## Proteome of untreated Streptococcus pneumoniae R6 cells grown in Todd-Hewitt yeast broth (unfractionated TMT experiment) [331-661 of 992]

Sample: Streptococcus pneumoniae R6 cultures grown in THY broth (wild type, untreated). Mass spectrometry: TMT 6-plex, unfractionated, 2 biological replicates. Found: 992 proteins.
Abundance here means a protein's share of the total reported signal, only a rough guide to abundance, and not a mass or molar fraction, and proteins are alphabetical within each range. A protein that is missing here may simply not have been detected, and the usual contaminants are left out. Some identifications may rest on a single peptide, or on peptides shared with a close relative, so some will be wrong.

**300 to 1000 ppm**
gene_name	protein_name
ABC-MSD	ABC3 transporter permease C-terminal domain-containing protein
ABC-N	ABC transporter, ATP-binding protein
acoA	TPP-dependent acetoin dehydrogenase alpha-subunit
adcC	Zinc ABC transporter, ATP-binding protein
aguA	Putative agmatine deiminase
ahrC	Arginine repressor
aldR	Transcription regulator
amiD	Oligopeptide transport system permease protein AmiD
amy	Alpha-amylase
apt	Adenine phosphoribosyltransferase
arcB	Ornithine carbamoyltransferase, catabolic
arcC	Carbamate kinase
aroA	3-phosphoshikimate 1-carboxyvinyltransferase
aroB	3-dehydroquinate synthase
aroC	Chorismate synthase
aroD	3-dehydroquinate dehydratase
aroG	Phospho-2-dehydro-3-deoxyheptonate aldolase
asd	Aspartate-semialdehyde dehydrogenase
aspB	Aminotransferase
atpG	ATP synthase gamma chain
atpH	ATP synthase subunit delta
brnQ	Branched-chain amino acid transport system carrier protein
but	Beta-alanine synthase or beta-ureidopropionase
cad	Lysine decarboxylase
cbf1	Cmp-binding-factor 1
cca	CCA-adding enzyme
ccrZ	Cell cycle regulator CcrZ
ciaR	DNA-binding response regulator CiaR
cinA	Putative competence-damage inducible protein
clpP	ATP-dependent Clp protease proteolytic subunit
cmk	Cytidylate kinase
cppA	C3-degrading proteinase
cps2N	dTDP-glucose 4,6-dehydratase
dacA	Diadenylate cyclase
dacC	Penicillin-binding protein 3/D-alanyl-D-alanine carboxypeptidase
dapA	4-hydroxy-tetrahydrodipicolinate synthase
dapB	4-hydroxy-tetrahydrodipicolinate reductase
dapH	2,3,4,5-tetrahydropyridine-2,6-dicarboxylate N-acetyltransferase
DEAD	DEAD RNA helicase
deoC	Deoxyribose-phosphate aldolase
deoD	Purine nucleoside phosphorylase DeoD-type
dfp	Similar to C-terminal region of the Dfp protein
divIB	Cell division protein DivIB
dnaA	Chromosomal replication initiator protein DnaA
dnaB	Replicative DNA helicase
dnaI	Primosomal protein DnaI
dnaX	DNA polymerase III subunit gamma/tau
dpnD	Protein DpnD
dtd	D-aminoacyl-tRNA deacylase
ebsC	Cys-tRNA(Pro)/Cys-tRNA(Cys) deacylase
egtUBC	Ergothioneine transporter EgtUBC
engB	Probable GTP-binding protein EngB
era	GTPase Era
ERS003549_00708	Acetyltransferase, GNAT family protein
exp7	Probable cation-transporting ATPase exp7
fabH	Beta-ketoacyl-[acyl-carrier-protein] synthase III
fabZ	3-hydroxyacyl-[acyl-carrier-protein] dehydratase FabZ
fld	Flavodoxin
fmt	Methionyl-tRNA formyltransferase
folD	Bifunctional protein FolD
ftsE	Cell division ATP-binding protein FtsE
ftsX	Cell division protein FtsX
ftsY	Signal recognition particle receptor FtsY
galK	Galactokinase
glyQ	Glycine--tRNA ligase alpha subunit
gpmB	Phosphoglycerate mutase 2 paralog
gpsB	Cell cycle protein GpsB
groES	Co-chaperonin GroES
gtfA	Sucrose phosphorylase
hexB	DNA mismatch repair protein HexB
hflX	GTPase HflX
hprK	HPr kinase/phosphorylase
hsdR	Type 1 restriction modification system endonuclease R
ilvD	Dihydroxy-acid dehydratase
ilvE	Branched-chain-amino-acid aminotransferase
infC	Translation initiation factor IF-3
iR2	Response regulator
ispA	Farnesyl diphosphate synthase
khpB	RNA-binding protein KhpB
lacR	Lactose phosphotransferase system repressor
lacR1	Lactose phosphotransferase system repressor
lepB	Signal peptidase I
lguL	Lactoylglutathione lyase
licD1	2-C-methyl-D-erythritol 4-phosphate cytidylyltransferase
licD2	Phosphotransferase LicD2
lmb	Lipoprotein
luxS	S-ribosylhomocysteine lyase
lysA	Diaminopimelate decarboxylase
lytA	Autolysin
malD	Maltodextrin ABC transporter, permease protein
malR	HTH-type transcriptional regulator MalR
map	Methionine aminopeptidase
mecA	Adapter protein MecA
metN	Methionine import ATP-binding protein MetN
mfd	Transcription-repair-coupling factor
mreA	Riboflavin biosynthesis protein
mreC	Cell shape-determining protein MreC
msrAB1	Multifunctional fusion protein
murA-2	UDP-N-acetylglucosamine 1-carboxyvinyltransferase
murA1	UDP-N-acetylglucosamine 1-carboxyvinyltransferase
murF	UDP-N-acetylmuramoyl-tripeptide--D-alanyl-D-alanine ligase
murG	UDP-N-acetylglucosamine--N-acetylmuramyl-(pentapeptide) pyrophosphoryl-undecaprenol N-acetylglucosamine transferase
murM	MurM protein
mutS	DNA mismatch repair protein MutS
mvaS	3-hydroxy-3-methylglutaryl coenzyme A (HMG-CoA) synthase
mvd1	Diphosphomevalonate decarboxylase
nadE	NH(3)-dependent NAD(+) synthetase
nanE1	Putative N-acetylmannosamine-6-phosphate 2-epimerase 1
ndk	Nucleoside diphosphate kinase
nrdH	Glutaredoxin-like protein involved in electron transport system for ribonucleotide reductase system NrdEF
nspC	Carboxynorspermidine decarboxylase
nusB	Transcription antitermination protein NusB
nusG	Transcription termination/antitermination protein NusG
pbp1B	Penicillin-binding protein 1B
pcp1	Pyrrolidone-carboxylate peptidase 1
pdp	Pyrimidine-nucleoside phosphorylase
pdxS	Pyridoxal 5'-phosphate synthase subunit PdxS
penA	Penicillin-binding protein 2B
phnA	PhnA protein
phoL	PhoH-like protein
phpP	Protein phosphatase PhpP
phtE	Pneumococcal histidine triad protein E
plsC	1-acyl-sn-glycerol-3-phosphate acyltransferase
plsX	Phosphate acyltransferase
PNI0446_00134	Transcriptional regulator Spx
PNI0446_00957	Uncharacterized protein
potA	Spermidine/putrescine import ATP-binding protein PotA
ppiA	Peptidyl-prolyl cis-trans isomerase
proA	Gamma-glutamyl phosphate reductase
proB	Glutamate 5-kinase
psaB	ABC transporter ATP-binding protein-manganese transport
pstS1	Phosphate-binding protein PstS 1
pta	Phosphate acetyltransferase
PTS-EII	Phosphotransferase system sugar-specific EII component
ptsH	Histidine-containing phosphocarrier protein of the PTS
pulA	Alkaline amylopullulanase
purR	Pur operon repressor PurR
pyrB	Aspartate carbamoyltransferase catalytic subunit
pyrDB	Dihydroorotate dehydrogenase B (NAD(+)), catalytic subunit
pyrE	Orotate phosphoribosyltransferase
pyrH	Uridylate kinase
pyrR	Bifunctional protein PyrR
queA	S-adenosylmethionine:tRNA ribosyltransferase-isomerase
rbfA	Ribosome-binding factor A
recJ	Single-stranded DNA-specific exonuclease, 5'-3
recN	DNA repair protein RecN
relA	GTP pyrophosphokinase
rex	Redox-sensing transcriptional repressor Rex
ribB	Riboflavin biosynthesis protein RibBA
rimM	Ribosome maturation factor RimM
rlmH	Ribosomal RNA large subunit methyltransferase H
rluD	Pseudouridine synthase
rnhC	Ribonuclease HIII
rnr	Ribonuclease R
rnz	Ribonuclease Z
rocS	Regulator of chromosome segregation
rodZ	Cytoskeleton protein RodZ
rpe	Ribulose-phosphate 3-epimerase
rpiA	Ribose-5-phosphate isomerase A
rplM	50S ribosomal protein L13
rplS	Large ribosomal subunit protein bL19
rplT	Large ribosomal subunit protein bL20
rplU	Large ribosomal subunit protein bL21
rplW	Large ribosomal subunit protein uL23
rplX	Large ribosomal subunit protein uL24
rpmA	Large ribosomal subunit protein bL27
rpmE2	Large ribosomal subunit protein bL31B
rpmG3	Large ribosomal subunit protein bL33C
rpmI	Large ribosomal subunit protein bL35
rpoE	Probable DNA-directed RNA polymerase subunit delta
rpoY	DNA-directed RNA polymerase subunit epsilon
rpoZ	DNA-directed RNA polymerase subunit omega
rpsN	Small ribosomal subunit protein uS14
rpsO	Small ribosomal subunit protein uS15
rpsP	Small ribosomal subunit protein bS16
rpsT	Small ribosomal subunit protein bS20
rpsU	Small ribosomal subunit protein bS21
rqcH	Rqc2 homolog RqcH
rr06	Response regulator RR06
rsgA	Small ribosomal subunit biogenesis GTPase RsgA
rsmG	Ribosomal RNA small subunit methyltransferase G
rsmI	Ribosomal RNA small subunit methyltransferase I
ruvB	Holliday junction branch migration complex subunit RuvB
scpB	Segregation and condensation protein B
scrA	Phosphotransferase system enzyme II
scrK	Fructokinase
sdhA	L-serine dehydratase, iron-sulfur-dependent, alpha subunit
secY	Protein translocase subunit SecY
sepF	Cell division protein SepF
SPD_0152	Peptidase, M20/M25/M40 family protein
SPD_0180	UPF0297 protein SPD_0180
SPD_0220	UPF0237 protein SPD_0220
SPD_0266	Cof family protein
SPD_0344	DNA-binding response regulator
SPD_0411	Amino acid ABC transporter, ATP-binding protein
SPD_0462	Uncharacterized protein
SPD_0463	Hit-like protein involved in cell-cycle regulation, putative
SPD_0464	ABC transporter, ATP-binding protein
SPD_0480	YlxR domain-containing protein
SPD_0539	Ser/Thr protein phosphatase family protein
SPD_0541	Nitroreductase family protein
SPD_0560	PTS system, IIB component, putative
SPD_0585	Cystathionine beta-lyase
SPD_0671	ABC transporter, ATP-binding protein
SPD_0720	Amino acid ABC transporter, ATP-binding protein
SPD_0726	Purine nucleoside phosphorylase
SPD_0754	Branched-chain amino acid aminotransferase
SPD_0765	SUF system FeS assembly protein, NifU family protein
SPD_0774	SpoE family protein
SPD_0836	S1 motif domain-containing protein
SPD_0911	Nucleoid-associated bacterial family protein
SPD_0954	ABC transporter substrate binding protein
SPD_0987	Nucleoid-associated protein SPD_0987
SPD_0996	DegV family protein
SPD_0998	ABC transporter, ATP-binding protein
SPD_1010	Glycogen synthase
SPD_1027	Acetoin dehydrogenase, E1 component, beta subunit, putative
SPD_1034	Hydrolase, haloacid dehalogenase-like family protein
SPD_1136	Putative ACR
SPD_1167	ABC transporter, ATP-binding protein
SPD_1199	Glycosyl transferase, group 2 family protein
SPD_1206	UPF0342 protein SPD_1206
SPD_1238	Hydrolase, haloacid dehalogenase-like family protein
SPD_1303	UPF0291 protein SPD_1303
SPD_1350	Cystathionine gamma-synthase
SPD_1385	ABC transporter, ATP-binding protein
SPD_1405	DnaB/C C-terminal domain-containing protein
SPD_1487	Phosphosugar-binding transcriptional regulator, putative
SPD_1495	Sugar ABC transporter, sugar-binding protein
SPD_1556	bis(5'-nucleosyl)-tetraphosphatase (symmetrical)
SPD_1609	ABC transporter, substrate-binding protein
SPD_1660	dITP/XTP pyrophosphatase
SPD_1662	UPF0154 protein SPD_1662
SPD_1713	Phenylalanine--tRNA ligase beta subunit
SPD_1728	Uncharacterized protein
SPD_1741	Transcriptional regulator, putative
SPD_1743	tRNA threonylcarbamoyladenosine biosynthesis protein TsaE
SPD_1836	MORN repeat protein
SPD_1922	N-acetyldiaminopimelate deacetylase
SPD_1928	Uncharacterized protein
SPD_2022	ATP-dependent Clp protease, ATP-binding subunit
SPD_2025	ABC transporter, substrate-binding protein, putative
SPD_2036	Xaa-Pro dipeptidase
speE	Polyamine aminopropyltransferase
spr0033	CoA-binding domain-containing protein
spr0086	Acyl-CoA cholesterol acyltransferase
spr0087	DUF4097 domain-containing protein
spr0091	Glycosyltransferase 2-like domain-containing protein
spr0129	Gcp-like domain-containing protein
spr0156	Putative NrdI-like protein
spr0168	MccC family protein
spr0174	SP-0191-like C-terminal domain-containing protein
spr0176	Putative pre-16S rRNA nuclease
spr0186	Phosphoribulokinase/uridine kinase domain-containing protein
spr0218	UPF0210 protein spr0218
spr0391	General stress protein, Gls24 family
spr0430	Putative ABC transporter ATP-binding protein spr0430
spr0488	Helicase
spr0552	Glutamyl aminopeptidase
spr0586	DUF3042 family protein
spr0595	Rhodanese domain-containing protein
spr0669	Endonuclease/exonuclease/phosphatase domain-containing protein
spr0688	ATP-cone domain-containing protein
spr0699	NADP-dependent oxidoreductase domain-containing protein
spr0710	U32 family peptidase
spr0720	Cytosolic protein
spr0743	Methyltransferase small domain-containing protein
spr0799	DUF4300 domain-containing protein
spr0892	Nudix hydrolase domain-containing protein
spr0932	Uncharacterized RNA methyltransferase spr0932
spr0947	DAGKc domain-containing protein
spr0997	Uncharacterized protein
spr1000	Uncharacterized protein
spr1124	Cof family protein
spr1125	Cof family protein
spr1169	HD domain-containing protein
spr1170	Sugar-phosphatase
spr1176	DHH subfamily 1 protein
spr1316	ArsC family protein
spr1319	DUF1836 domain-containing protein
spr1332	NADP-dependent oxidoreductase domain-containing protein
spr1356	TPR domain protein
spr1415	DegV domain-containing protein spr1415
spr1424	Nucleotide-binding protein spr1424
spr1484	Uncharacterized protein
spr1558	HTH gntR-type domain-containing protein
spr1594	CP-type G domain-containing protein
spr1623	Alkaline shock response membrane anchor protein AmaP
spr1795	DNA recombination protein RmuC
spr1796	Thiamine diphosphokinase
spr1805	Uncharacterized protein
spr1810	UspA domain-containing protein
spr1811	Cof family protein
spr1868	Acyltransferase 3 domain-containing protein
spr1941	Band 7 domain-containing protein
spr1955	Arginine deiminase
spr2010	Cyclic-di-AMP phosphodiesterase
srtA	Sortase
ssb	Single-stranded DNA-binding protein
tarJ	Ribulose-5-phosphate reductase
tehB	Tellurite resistance
thiI	Probable tRNA sulfurtransferase
thiJ	4-methyl-5(B-hydroxyethyl)-thiazole monophosphate biosynthesis protein
thrB	Homoserine kinase
tmk	Thymidylate kinase
trkA	Trk transporter NAD+ binding protein-K+ transport
trmB	tRNA (guanine-N(7)-)-methyltransferase
trmH	tRNA (Guanosine-2'-O-)-methyltransferase, TrmH family
trxA	Thioredoxin
tsaD	tRNA N6-adenosine threonylcarbamoyltransferase
tyrA	Prephenate dehydrogenase
uvrA	UvrABC system protein A
uvrB	UvrABC system protein B
vex2	ABC transporter, ATP-binding protein Vexp2
vex3	ABC transporter membrane-spanning permease-Pep export
walR	Transcriptional regulatory protein WalR
yidC	Membrane protein insertase YidC

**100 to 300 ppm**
symbol	description
adhB	Alcohol dehydrogenase
endA	DNA-entry nuclease
folE	GTP cyclohydrolase 1
mocA	Oxidoreductase
phoP	Response regulator
polC	DNA polymerase III PolC-type
rafE	Sugar ABC transporter, sugar-binding protein
rnc	Ribonuclease 3
rpmH	Large ribosomal subunit protein bL34
SPD_1099	Amino acid ABC transporter, ATP-binding protein
SPD_1528	ABC transporter, ATP-binding protein
SPD_1727	Uncharacterized protein
spr0169	DUF1129 family protein
spr1607	Ribosomal RNA small subunit methyltransferase E